**DNA-directed RNA polymerases I, II, and III subunit RPABC3 (POLR2H), Sus scrofa**

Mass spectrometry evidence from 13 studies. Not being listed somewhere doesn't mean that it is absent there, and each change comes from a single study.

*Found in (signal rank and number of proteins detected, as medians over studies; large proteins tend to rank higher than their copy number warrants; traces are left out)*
• peripheral blood mononuclear cells | rank 1200 of 2800 (1 study)
• oocytes | rank 1000 of 1700 (1 study)
• pancreatic ductal organoids | rank 2400 of 8300 (1 study)
• endometrium | rank 2100 of 5100 (1 study)
• lung | rank 2100 of 4600 (1 study)
• lung | rank 2800 of 6100 (1 study)
• anterior pituitary cells | rank 2900 of 6400 (1 study)
• granulosa cells | rank 2300 of 4300 (1 study)
• longissimus dorsi muscle | rank 2600 of 5100 (1 study)
• pancreas | rank 3400 of 6500 (2 studies, 2700 to 4000)
• right atrium | rank 3300 of 5200 (1 study)
• liver | rank 3600 of 5600 (1 study)
• left atrium | rank 3600 of 5200 (1 study)

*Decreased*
• 6 months vs 0 months old, large-body Lijiang pigs, in longissimus dorsi muscle of large-body Lijiang pigs: 1.6× (n=3)